# Rfx3, Transcription factor RFX3, Mus musculus [P48381]

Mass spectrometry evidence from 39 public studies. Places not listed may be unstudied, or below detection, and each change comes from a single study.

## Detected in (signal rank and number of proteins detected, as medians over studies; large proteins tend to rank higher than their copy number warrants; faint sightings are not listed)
- dentate gyrus granule cell layer; rank 850 of 3700 (1 study)
- forebrain excitatory neurons; rank 1500 of 4700 (1 study)
- inhibitory forebrain neurons; rank 1800 of 3800 (1 study)
- lung tumor; rank 2000 of 4400 (1 study)
- neural stem cells; rank 2400 of 6200 (2 studies, 2300 to 2500)
- anterior presomitic mesoderm; rank 2900 of 7500 (1 study)
- posterior presomitic mesoderm; rank 3000 of 7400 (1 study)
- somites; rank 3100 of 7500 (1 study)
- embryonic cerebral cortex; rank 3000 of 6200 (2 studies, 2400 to 3600)
- astrocytes; rank 3300 of 6800 (2 studies, 2900 to 3700)
- cortical cultures (Mus musculus with Human alphaherpesvirus 1); rank 2600 of 4100 (1 study)
- cortical cultures; rank 2700 of 4200 (1 study)
- pluripotent stem cells; rank 3500 of 7000 (1 study)
- cortical neurons (Mus musculus with West Nile virus); rank 3000 of 4800 (1 study)
- cortical neurons; rank 3100 of 5200 (4 studies, 2700 to 3700)
- dentate gyrus; rank 3200 of 4700 (1 study)
- spinal cord stem cell cultures; rank 4200 of 7700 (1 study)
- CD4+ T cells; rank 4200 of 7500 (2 studies, 3300 to 5000)
- hippocampus; rank 4100 of 7200 (4 studies, 4000 to 5300)
- head; rank 3900 of 5800 (1 study)
- kidney; rank 4400 of 6800 (1 study)
- ML-1 cells; rank 4700 of 7100 (1 study)
- retina; rank 4800 of 7300 (1 study)
- Th2 cells; rank 4900 of 7100 (1 study)
- brain; rank 5900 of 9400 (3 studies, 4400 to 6200)
- primary neurons; rank 6000 of 9200 (1 study)
- striatum; rank 5900 of 8800 (1 study)

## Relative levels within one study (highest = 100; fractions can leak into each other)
- fractions of neural stem cells: nucleus 100, whole 32, cytosol 18

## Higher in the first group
- splenic follicular B cells from mice, sorted and activated in culture with anti-IgM and IL-4 for 24 h | Myc knockout vs control | 1.6-fold (n=3)
- FACS-sorted blood progenitor cells from mice | GATA-2 -77 enhancer mutant vs wild type | 1.8-fold (n=3)
- mouse embryonic stem cell-derived gastruloids | 72 h vs 0 h | 1.7-fold (n=3)
- mouse embryonic stem cell-derived gastruloids | 96 h vs 0 h | 2-fold (n=3)
- mouse embryonic stem cell-derived gastruloids | 120 h vs 0 h | 1.8-fold (n=3)

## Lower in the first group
- primary B cells from mouse lymph nodes | activated vs naive | quantified only in Naive (n=3)
- CD19+ B cells sorted from lymph nodes of adult C57BL/6 mice | LPS and IL-4 (24 h) vs naive | 3.3-fold (n=3)
- brain of C57BL/6J mice | 4 weeks vs 1 week of age | 1.7-fold (n=9)
- CD8+ T cells from wild-type mice | CD3/CD28 stimulation for 48 h vs not stimulated, Foxk1 knockout | 1.8-fold (n=4)
- mouse EPP2 pancreatic cancer cells with doxycycline-induced Cas9 | Ctu1 knockout vs control, both with 50 nM rapamycin | 1.5-fold (n=5)
- mouse EPP2 pancreatic cancer cells with doxycycline-induced Cas9 | Elp3 knockout vs control, both with 50 nM rapamycin | 2.8-fold (n=5)
- mouse EPP2 pancreatic cancer cells with doxycycline-induced Cas9 | 50 nM rapamycin (40 h) vs DMSO in Elp3 knockout cells | 2.3-fold (n=5)
- Lin-negative leukemia stem cells sorted from spleens of leukemic mice | Slc6a6 (TauT) knockout vs wild type | 2.3-fold (n=5)

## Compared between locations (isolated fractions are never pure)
- mouse neural stem cells | nucleus vs whole cell input | 3.2-fold higher (n=4)
- mouse neural stem cells | nucleus vs cytosol | 5.4-fold higher (n=4)